# RNF20 (E3 ubiquitin protein ligase) in Sus scrofa

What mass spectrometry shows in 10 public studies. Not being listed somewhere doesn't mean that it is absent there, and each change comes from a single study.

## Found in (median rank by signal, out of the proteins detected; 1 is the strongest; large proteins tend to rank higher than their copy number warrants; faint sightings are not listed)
  granulosa cells	#420 of 4300 (1 study)
  pituitary gland	#1500 of 6400 (1 study)
  endometrium	#1400 of 5100 (1 study)
  pancreatic ductal organoids	#2500 of 8300 (1 study)
  peripheral blood mononuclear cells	#1900 of 2800 (1 study)
  pancreas	#3600 of 6500 (2 studies, 2800 to 4300)
  liver	#3500 of 5600 (1 study)
  anterior pituitary cells	#3900 of 6400 (1 study)
  lung	#4000 of 6100 (1 study)